Title: Schizosaccharomyces pombe SPBC354.07c, Oxysterol-binding protein homolog C354.07c

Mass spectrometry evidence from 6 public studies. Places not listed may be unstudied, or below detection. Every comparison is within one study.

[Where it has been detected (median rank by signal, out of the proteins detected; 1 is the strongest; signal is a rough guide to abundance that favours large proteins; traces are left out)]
- cultured cells	#610 of 1800 (4 studies, 550 to 780)

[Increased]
- phosphate starvation for 12 h vs phosphate-replete medium, in culture medium of Schizosaccharomyces pombe cells grown in defined synthetic medium for 12 h: 5.2x (n=3)

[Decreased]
- phosphate-free medium for 24 h vs before starvation, in Schizosaccharomyces pombe whole-cell lysates: 1.5x